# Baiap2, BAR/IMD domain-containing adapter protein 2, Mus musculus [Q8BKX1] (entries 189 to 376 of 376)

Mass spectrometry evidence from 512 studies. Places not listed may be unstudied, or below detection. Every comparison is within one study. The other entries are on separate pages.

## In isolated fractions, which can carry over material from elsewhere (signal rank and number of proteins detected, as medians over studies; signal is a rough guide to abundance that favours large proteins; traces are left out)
E0771 LM2 cells, plasma membrane  rank 190 of 3300 (1 study)
brain, synaptic vesicles  rank 190 of 3100 (1 study)
striatum synaptosomes, synaptosomes  rank 180 of 2500 (1 study)
cerebral cortex, synaptic membranes  rank 130 of 1100 (1 study)
striatum, synaptic membranes  rank 210 of 2700 (2 studies, 180 to 240)
brain, myelin  rank 170 of 1300 (2 studies, 120 to 220)
cerebral cortex, synaptosomes  rank 380 of 6400 (2 studies, 140 to 620)
brain, synaptosomes  rank 200 of 1800 (1 study)
hippocampus, FACS-sorted mossy fiber synaptosomes  rank 250 of 2400 (1 study)
hippocampus, synaptosomes  rank 350 of 3900 (6 studies, 150 to 610)
synaptosomes  rank 270 of 2300 (2 studies, 240 to 300)
cerebellum, synaptic membranes  rank 330 of 3000 (1 study)
C2C12 cells, cytoplasm  rank 530 of 6900 (1 study)
frontal cortex, synaptosomes  rank 370 of 2800 (1 study)
hippocampus, P2 membrane fraction  rank 420 of 2900 (1 study)
MH-S cells, extracellular vesicles  rank 520 of 4300 (1 study)
dermal microvascular endothelial cells, extracellular vesicles  rank 480 of 3300 (1 study)
striatum, crude synaptosomes  rank 240 of 830 (1 study)
kidney, integral membranes  rank 350 of 1700 (1 study)
brain, mitochondria  rank 460 of 2700 (2 studies, 350 to 570)
brain, pericentric heterochromatin  rank 470 of 2800 (1 study)
forebrain, integral membranes  rank 420 of 1900 (1 study)
brain, nucleus  rank 520 of 3100 (1 study)
9091 pancreatic cancer cells, culture medium  rank 530 of 2700 (1 study)
T-cell blasts, T-cell immunological synaptosomes  rank 600 of 3300 (1 study)
brain endothelial cells, extracellular vesicles  rank 820 of 4900 (1 study)
liver, extracellular matrix  rank 660 of 2800 (1 study)
cortical neuron neurites, neurites  rank 850 of 4500 (1 study)
cerebral cortex, cytosol  rank 1200 of 8200 (1 study)
C2C12 cells, nucleus  rank 1000 of 5800 (1 study)
kidney, nuclear extract  rank 1100 of 7200 (1 study)
primary hepatocytes, culture medium  rank 760 of 2900 (1 study)
lung, extracellular vesicles  rank 760 of 2600 (1 study)
liver, nuclear extract  rank 1200 of 6500 (1 study)
hippocampus, cytosol  rank 1400 of 7800 (1 study)
cortical neuron soma, soma  rank 1300 of 5800 (1 study)
brain and spinal cord, myelin  rank 1200 of 4400 (1 study)
lung, nuclear extract  rank 1500 of 7400 (1 study)
mesothelial cells, membranes  rank 1500 of 6000 (1 study)

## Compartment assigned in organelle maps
plasma membrane (UniProt gives cytoplasm and membrane)  liver, E14TG2a cells

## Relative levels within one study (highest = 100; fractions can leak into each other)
glomerular endothelial cells 100, podocytes 41, mesangial cells 24
brain 100, liver 28, kidney 26
blastocyst 100, morula 63, 8-cell embryo 51, 4-cell embryo 34, down to late 1-cell embryo 15
BV-2 cells 100, cultured microglia 26, microglia 1
cerebral cortex 100, hippocampus 92, cerebellum 46
brain 100, kidney 28, liver 25
brain 100, stomach 24, kidney 23, liver 19, down to spleen 5
paw skin 100, dorsal spinal cord 70, sciatic nerve 60, dorsal root ganglion 39
fractions of neural stem cells: nucleus 100, whole 38, cytosol 21
frontal cortex 100, hippocampus 85, olfactory bulb 72, striatum 60, down to tectum 31
fractions of 4T1 cells: small extracellular vesicles 100, motile vesicles 47, large extracellular vesicles 43, 2800 g pellet 28, down to blebbisomes 17

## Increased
LPS + IL-4 stimulation vs naive — primary B cells from mouse lymph nodes, activated in culture — 2.8x (n=3)
activated vs naive — primary B cells from mouse lymph nodes — 3.9x (n=3)
LPS and IL-4 (24 h) vs naive — CD19+ B cells sorted from lymph nodes of adult C57BL/6 mice — 2.8x (n=3)
anti-CD40 (40 h) vs naive — B cells purified from lymph nodes of adult C57BL/6 mice — 3.1x (n=3)
anti-CD40 + IL-4 (40 h) vs naive — B cells purified from lymph nodes of adult C57BL/6 mice — 6.1x (n=3)
anti-IgM (40 h) vs naive — B cells purified from lymph nodes of adult C57BL/6 mice — 12x (n=3)
anti-IgM + anti-CD40 (40 h) vs naive — B cells purified from lymph nodes of adult C57BL/6 mice — 9.6x (n=3); this study has 2 more such comparisons
4 weeks vs 1 week of age — brain of C57BL/6J mice — 3.6x (n=9)
CD3/CD28 stimulation for 48 h vs not stimulated, Foxk1 knockout — CD8+ T cells from wild-type mice — 2.4x (n=4)
wild-type C. rodentium-attached cells (6 dpi) vs uninfected — EpCAM+ colonic epithelial cells sorted from distal colon of C57BL/6 mice — 1.8x (n=3)
CRM12 C. rodentium-attached cells (6 dpi) vs uninfected — EpCAM+ colonic epithelial cells sorted from distal colon of C57BL/6 mice — 2x (n=3)
C. rodentium-attached vs non-attached cells, wild-type infection at 6 dpi — EpCAM+ colonic epithelial cells sorted from distal colon of C57BL/6 mice — 1.4x (n=3)
C. rodentium-attached vs non-attached cells, CRM12 infection at 6 dpi — EpCAM+ colonic epithelial cells sorted from distal colon of C57BL/6 mice — 1.4x (n=3)
day 3 vs day 0 of reprogramming, wild-type — mouse embryonic fibroblasts and early iPSC colonies during reprogramming with Yamanaka factors — 2.8x (n=3)
day 3 vs day 0 of reprogramming, CYLD-deficient — mouse embryonic fibroblasts and early iPSC colonies during reprogramming with Yamanaka factors — 2.9x (n=3)
2iL to serum/LIF for 1 day vs 2iL — mouse E14Tg2a embryonic stem cells — 2.5x (n=3)
8 weeks high-fat diet vs 8 weeks regular chow — epididymal visceral white adipose tissue of mice — 2.6x (n=5)
4 weeks high-fat diet then 4 weeks chow vs 8 weeks regular chow — epididymal visceral white adipose tissue of mice — 3.3x (n=5)
medium from Atg7 knockout adipocytes vs medium from wild type adipocytes, both on high-fat diet — medium conditioned for 24 h by gonadal white adipose tissue adipocytes from high-fat-diet-fed mice — 1.5x (n=4)
6-AN/Cys@ZIF-8 (24 h) vs untreated — mouse Hepa1-6 hepatoma cells — 2.4x (n=4)
interleukin-4 (24 h) vs untreated, in wild type cells — immortalized adult-derived mouse microglial (IMG) cells — 1.9x (n=3)
interleukin-4 (24 h) vs untreated, in Kdm5b knockout cells — immortalized adult-derived mouse microglial (IMG) cells — 1.5x (n=3)
4 weeks vs 1 week of age — kidney of C57BL/6J mice — 1.7x (n=10)
hepatocyte Tsc1 knockout with RagA GTP vs wild type — livers of adult female mice after 24 h fasting — 1.3x (n=4)
LPS (100 ng/ml, 24 h) vs untrained — macrophages differentiated in culture from mouse Hoxb8 progenitors with M-CSF — 1.5x (n=4)
IgE and IL-4 vs untreated — cultured primary mouse mast cells — 1.7x (n=4)
osmotic stress (sucrose 450 mosm/L, 24 h) vs control medium, both mock transfected — mouse embryonic fibroblast (MEF) cells — 1.8x (n=5)
APP NL-G-F knock-in vs wild type, 6 months old — CD11b-positive microglia isolated from cerebrum of mice — 8.2x (n=3)
APP NL-G-F knock-in vs wild type, 12 months old — CD11b-positive microglia isolated from cerebrum of mice — 14x (n=3)
E15.5 vs E14 — neocortex lysate of CD-1 mice — 1.7x (n=3)
valinomycin with oleic acid vs valinomycin alone — mouse NIH-3T3 fibroblasts — 1.9x (n=3)
exercise training vs sedentary — triceps muscle of mice — 1.5x (n=5)

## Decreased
rapamycin vs no rapamycin, both with anti-IgM + anti-CD40 + IL-4 — primary B cells from mouse lymph nodes, activated in culture — 2.6x (n=3)
MYCi361 vs untreated, both activated — primary B cells from mouse lymph nodes — 1.6x (n=3)
TLR9 ligand added vs none, in wild-type B cells stimulated with anti-IgM and anti-CD40 — splenic CD23+ B cells from mice, purified and stimulated in vitro — 2.1x (n=4)
TLR9 ligand added vs none, in Rock1 knockout B cells stimulated with anti-IgM and anti-CD40 — splenic CD23+ B cells from mice, purified and stimulated in vitro — 1.8x (n=4)
methyl beta-cyclodextrin (6 h) vs vehicle — membrane fraction of bone marrow cells from INR leukemic mice cultured ex vivo — 1.8x (n=3)
methyl beta-cyclodextrin (24 h) vs vehicle — membrane fraction of bone marrow cells from INR leukemic mice cultured ex vivo — 1.6x (n=3)
Zbed6 knockout vs wild type — C2C12 mouse myoblast cells — 1.8x
48 h of epiblast-like cell induction vs untreated — mouse embryonic stem cells (E14TG2a) differentiated towards epiblast-like cells — 3.1x (n=4)
72 h of epiblast-like cell induction vs untreated — mouse embryonic stem cells (E14TG2a) differentiated towards epiblast-like cells — 4x (n=4)
epiblast-like stem cells (72 h) vs 2iL ground state — mouse E14Tg2a embryonic stem cells — 1.5x (n=3)
2i + LIF medium vs serum + LIF medium — 46C mouse embryonic stem cells — 1.5x (n=2)
mTOR inhibitor (48 h) vs untreated — mouse E14 embryonic stem cells — 3x (n=3)
48 h vs 0 h — mouse embryonic stem cell-derived gastruloids — 1.5x (n=3)
heterozygous Chchd10 mutant knock-in vs wild type — heart tissue of mice — 1.3x (n=4)
Kdm5b knockout pool vs wild type, both with interleukin-4 for 24 h — immortalized adult-derived mouse microglial (IMG) cells — 1.6x (n=3)
Kdm5b knockout pool vs wild type, both with LPS for 24 h — immortalized adult-derived mouse microglial (IMG) cells — 1.5x (n=3)
LPS (12 h) vs untreated — immortalised bone marrow-derived macrophages (iBMDM) from mice, control sgRNA — 1.7x (n=4)
LPS (24 h) vs untreated — immortalized mouse macrophages (wild type) — 4.7x (n=3)
LPS (6 h) vs untreated, in MARCKS knockout cells — immortalized mouse macrophages with CRISPR MARCKS knockout — 4.4x (n=3)
LPS (24 h) vs untreated, in MARCKS knockout cells — immortalized mouse macrophages with CRISPR MARCKS knockout — 6.2x (n=3)
differentiated enterocyte-like state (Wnt inhibition with IWP-2) vs crypt-like state (Wnt stimulation with CHIR99021) — mini-gut organoids grown from mouse Lgr5+ intestinal stem cells in Matrigel — 5x (n=3)
differentiated (Wnt inhibition, IWP-2) vs crypt-like (Wnt stimulation, CHIR99021) — mini-gut organoids grown in Matrigel from mouse Lgr5+ intestinal stem cells — 5.2x (n=3)
Mycobacterium tuberculosis infection (MOI 5, 24 h) vs uninfected — J774.2 mouse macrophage cells — 1.6x (n=3)
DEN-induced tumor vs saline-treated liver — mitochondria isolated from liver of adult C3H/HeJ mice — 2.3x (n=8)
DEN-induced tumor vs nontumor tissue of DEN-treated mice — mitochondria isolated from liver of adult C3H/HeJ mice — 2.6x (n=9)
day 21 vs day 7 of osteogenic differentiation — matrix vesicles isolated from extracellular matrix of MC3T3-E1 mouse osteoblast cultures — 1.8x (n=3)
tirapazamine-resistant subline (kept in 5 µM tirapazamine) vs parental line — mouse MH22a hepatoma cells — 1.4x (n=3)
valinomycin vs vehicle — mouse NIH-3T3 fibroblasts — 5.1x (n=3)
Erk1 R84H vs wild-type Erk1, day 3 — NIH3T3 mouse fibroblast stable clones expressing human Erk1 — 1.5x (n=3)
ERK inhibitor (24 h) vs DMSO — primary myoblasts isolated from mouse gastrocnemius muscle and expanded in culture — 3.7x (n=3)
old vs young — back skin of mice — 1.8x (n=4)
early pachytene vs zygotene spermatocytes — sorted male germ cells from mouse testis — 1.8x (n=3)
R6/2 vs non-carrier, both with astrocyte-targeted ZFP — striatum of mice — 1.7x (n=3)

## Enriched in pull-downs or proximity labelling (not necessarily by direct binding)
TH-Cre;Rosa26-TurboID biotinylated-protein pull-down vs wild-type without TurboID — streptavidin pull-downs from brainstem of adult mice — 2.4x (n=3)
IRSp53-GFP pull-down vs GFP alone, both untreated — anti-GFP pull-downs from mouse CAD cells — 620x (n=5)
light irradiation (100 mA) vs no light — biotin-labeled proteins enriched from mouse cerebellum after in vivo photo-proximity labeling with GRID2 nanobody Nb381-DBF and labeling reagent 1 — 2.9x (n=2)
light irradiation (50 mA) vs no light — biotin-labeled proteins enriched from mouse cerebellum after in vivo photo-proximity labeling with GRID2 nanobody Nb381-DBF and labeling reagent 1 — 2.2x (n=2)
PSD95 turboID vs cytosolic turboID — streptavidin pull-downs of biotinylated proteins from mouse cortical neurons — 12x (n=2)
Homer1 turboID vs cytosolic turboID — streptavidin pull-downs of biotinylated proteins from mouse cortical neurons — 2.2x (n=2)
PSD95 turboID vs no turboID — streptavidin pull-downs of biotinylated proteins from mouse cortical neurons — 21x (n=2)
PSD95 BioID pull-down vs luciferase BioID control — BioID streptavidin pull-downs from cultured mouse cortical neurons — 2.2x (n=3)
anti-SPOCD1 IP from K464A mutant testes vs control rabbit serum IP — immunoprecipitates from E16.5 foetal testes of mice — 4.4x (n=3)
PSD95 intrabody-TurboID vs control TurboID, wild-type mice, 1 month — biotinylated proteins captured from hippocampal CA1 pyramidal neurons of mice — 15x (n=4)
PSD95 intrabody-TurboID vs control TurboID, AppNL-G-F mice, 1 month — biotinylated proteins captured from hippocampal CA1 pyramidal neurons of mice — 9.7x (n=4)
PSD95 intrabody-TurboID vs control TurboID, wild-type mice, 6 months — biotinylated proteins captured from hippocampal CA1 pyramidal neurons of mice — 9.6x (n=4)
PSD95 intrabody-TurboID vs control TurboID, AppNL-G-F mice, 6 months — biotinylated proteins captured from hippocampal CA1 pyramidal neurons of mice — 8.8x (n=4); this study has 4 more such comparisons
PSD95-FLAG pull-down vs no-FLAG control — anti-FLAG pull-downs from hippocampus of P150 mice — quantified only in P150 hippocampus WT (n=3)
GR ChIP vs IgG ChIP, low-fat diet — anti-GR chromatin pull-downs from liver of mice on a low-fat diet vs anti-IgG chromatin pull-downs from liver of mice on a low-fat diet — quantified only in LF GR (n=3)
GR ChIP vs IgG ChIP, high-fat diet — anti-GR chromatin pull-downs from liver of mice on a high-fat diet vs anti-IgG chromatin pull-downs from liver of mice on a high-fat diet — quantified only in HF GR (n=3)
TRF2 ChIP vs IgG ChIP — ChIP pull-downs of crosslinked chromatin from mouse liver — 10x (n=4)
anti-DDX41 pull-down from wild-type vs IgG control pull-down — anti-DDX41 or IgG immunoprecipitates from mouse retina — 2x (n=4)
PSD-targeted TurboID vs no TurboID — streptavidin pull-downs from somatosensory cortex of Tlx3-Cre mice (layer 5 IT neurons) — 53x (n=2)
PSD-targeted TurboID vs cytoplasmic TurboID — streptavidin pull-downs from somatosensory cortex of Tlx3-Cre mice (layer 5 IT neurons) — 19x (n=3)
PSD-targeted TurboID vs no TurboID — streptavidin pull-downs from somatosensory cortex of Sim1-Cre mice (layer 5 PT neurons) — 38x (n=2)
PSD-targeted TurboID vs cytoplasmic TurboID — streptavidin pull-downs from somatosensory cortex of Sim1-Cre mice (layer 5 PT neurons) — 13x (n=3)

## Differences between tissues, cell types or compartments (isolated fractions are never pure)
MoVes vs small EVs — extracellular vesicles from mouse 4T1 breast cancer cells — 1.9x lower (n=3)
isolated brain endothelial cells vs full brain tissue — Mus musculus — 3.5x lower (n=4)
cerebellum vs hippocampus, males — Mus musculus synaptic membranes — 1.8x lower (n=4)
cerebellum vs frontal cortex — Mus musculus — 3.1x lower (n=8)
dorsal spinal cord vs dorsal root ganglia — Mus musculus — 1.8x higher (n=6)
kidney vs brain — Mus musculus — 3.9x lower (n=2)
kidney vs brain — Mus musculus — 3.6x lower (n=2)
kidney vs liver, ZT7 — Mus musculus nuclear extract — 1.5x lower (n=3)
liver vs brain — Mus musculus — 3.5x lower (n=2)
liver vs brain — Mus musculus — 4.1x lower (n=2)
lung vs liver, ZT7 — Mus musculus nuclear extract — 2.1x lower (n=3)
mesangial cells vs endothelial cells — Mus musculus — 4.2x lower (n=5)
nucleus vs whole cell input — mouse neural stem cells — 2.6x higher (n=4)
nucleus vs cytosol — mouse neural stem cells — 4.7x higher (n=4)
sorted mast cells vs total peritoneal exudate cells — Mus musculus — 1.7x lower (n=6)
podocytes vs endothelial cells — Mus musculus — 2.5x lower (n=5)
TIS vs parental cell lysate — Mus musculus T-cell blasts — 290x higher (n=3)
exosomes vs parental cell lysate — Mus musculus T-cell blasts — 84x higher (n=3)

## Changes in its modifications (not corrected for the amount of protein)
S269 phosphorylation (Q8BKX1): HBSS starvation (1 h) vs fed DMEM, in ULK1-re-expressing cells — ULK1/ULK2 double knockout mouse embryonic fibroblasts — 1.6x higher (n=5)
S326 phosphorylation (Q8BKX1): insulin (100 nM, 10 min) vs no insulin, in control cells — mouse 3T3-L1 adipocytes differentiated in culture — 1.8x higher (n=6)
S326 phosphorylation (Q8BKX1): insulin (100 nM, 10 min) vs no insulin, in MPQ-treated cells — mouse 3T3-L1 adipocytes differentiated in culture — 1.8x higher (n=4)
S326 phosphorylation (Q8BKX1): dexamethasone vs untreated, both unstimulated — mouse 3T3-L1 adipocytes differentiated in culture — 1.8x higher (n=4)
S326 phosphorylation (Q8BKX1): Ybx1 shRNA knockdown vs non-targeting shRNA — mouse Ba/F3 pro-B cells expressing JAK2 V617F — 3.5x higher (n=4)
S326 phosphorylation (Q8BKX1): Fgfr2 lacking exon 18 overexpression vs GFP — mouse NMuMG mammary epithelial cells stably expressing the indicated construct — 1.5x higher (n=4)
S326 phosphorylation (Q8BKX1): Fgfr2 lacking exon 18 fused to Bicc1 vs full-length Fgfr2 fused to Bicc1 — mouse NMuMG mammary epithelial cells stably expressing the indicated construct — 1.5x higher (n=3)
S337 phosphorylation (Q8BKX1): BCNU and auranofin (2 h) vs untreated, both stimulated with insulin — 3T3-L1 adipocytes differentiated in culture from fibroblasts — 2.1x lower (n=4)
S337 phosphorylation (Q8BKX1): insulin stimulation vs no insulin, both untreated — 3T3-L1 adipocytes differentiated in culture from fibroblasts — 2.5x higher (n=4)
S337 phosphorylation (Q8BKX1): insulin (100 nM, 10 min) vs no insulin, in MPQ-treated cells — mouse 3T3-L1 adipocytes differentiated in culture — quantified only in MPQ insulin (n=4)
S337 phosphorylation (Q8BKX1): human ULK1 re-expression vs vector control, both starved in HBSS — ULK1/ULK2 double knockout mouse embryonic fibroblasts — 8.8x higher (n=5)
S367 phosphorylation (Q8BKX1): chronic insulin vs untreated, both insulin-stimulated — mouse 3T3-L1 adipocytes differentiated in culture — 1.7x higher (n=4)
S367 phosphorylation (Q8BKX1): dexamethasone vs untreated, both insulin-stimulated — mouse 3T3-L1 adipocytes differentiated in culture — 3.9x higher (n=4)
S367 phosphorylation (Q8BKX1): dexamethasone vs untreated, both unstimulated — mouse 3T3-L1 adipocytes differentiated in culture — 3.3x higher (n=4)
S367 phosphorylation (Q8BKX1): etoposide (0.5 µM, 4 h) vs untreated — mouse embryonic stem cells grown in SILAC medium — 2.1x higher (n=2)
S367 phosphorylation (Q8BKX1): day 3 vs day 1 after plating, Erk1 R84H — mouse NIH3T3 cell clones stably expressing human Erk1 — 5.3x lower (n=3)
S367 phosphorylation (Q8BKX1): BVD-523 vs no inhibitor, Erk1 R84S, day 3 — mouse NIH3T3 cell clones stably expressing human Erk1 — 3.8x lower (n=3)
S455 phosphorylation (Q8BKX1): chronic insulin vs untreated, both insulin-stimulated — mouse 3T3-L1 adipocytes differentiated in culture — 1.9x higher (n=4)
S455 phosphorylation (Q8BKX1): dexamethasone vs untreated, both insulin-stimulated — mouse 3T3-L1 adipocytes differentiated in culture — 1.8x higher (n=4)
S455 phosphorylation (Q8BKX1): dexamethasone vs untreated, both unstimulated — mouse 3T3-L1 adipocytes differentiated in culture — 1.6x higher (n=4)
S455 phosphorylation (Q8BKX1): Ybx1 shRNA knockdown vs non-targeting shRNA — mouse Ba/F3 pro-B cells expressing JAK2 V617F — 1.6x lower (n=4)
S455 phosphorylation (Q8BKX1): HBSS starvation (1 h) vs fed DMEM, in ULK1-re-expressing cells — ULK1/ULK2 double knockout mouse embryonic fibroblasts — 1.9x higher (n=5)
S455 phosphorylation (Q8BKX1): 72 h of epiblast-like cell induction vs untreated — mouse embryonic stem cells (E14TG2a) differentiated towards epiblast-like cells — 4.5x lower (n=4)
T341 phosphorylation (Q8BKX1): insulin (100 nM, 10 min) vs no insulin, in control cells — mouse 3T3-L1 adipocytes differentiated in culture — 3.5x higher (n=6)
T341 phosphorylation (Q8BKX1): day 3 vs day 1 after plating, Erk1 R84H — mouse NIH3T3 cell clones stably expressing human Erk1 — 3.7x lower (n=3)
T341 phosphorylation (Q8BKX1): BVD-523 vs no inhibitor, wild-type Erk1, day 3 — mouse NIH3T3 cell clones stably expressing human Erk1 — 6.1x lower (n=3)
T341 phosphorylation (Q8BKX1): BVD-523 vs no inhibitor, Erk1 R84S, day 3 — mouse NIH3T3 cell clones stably expressing human Erk1 — 4.2x lower (n=3)
T356 phosphorylation (Q8BKX1): high KCl (56 mM, 5 min) vs low KCl (5.6 mM, 5 min) — cultured hippocampal neurons from mouse embryos (DIV21) — 1.4x lower (n=4)
T361 phosphorylation (Q8BKX1): day 3 vs day 1 after plating, Erk1 R84H — mouse NIH3T3 cell clones stably expressing human Erk1 — 5.5x lower (n=3)
T361 phosphorylation (Q8BKX1): BVD-523 vs no inhibitor, wild-type Erk1, day 3 — mouse NIH3T3 cell clones stably expressing human Erk1 — 4.2x lower (n=3)
T361 phosphorylation (Q8BKX1): BVD-523 vs no inhibitor, Erk1 R84S, day 3 — mouse NIH3T3 cell clones stably expressing human Erk1 — 3.3x lower (n=3)
Y164 phosphotyrosine (Q8BKX1): Fgfr2 lacking exon 18 vs full-length Fgfr2 — mouse NMuMG mammary epithelial cells stably expressing the indicated construct — 3.4x higher (n=3)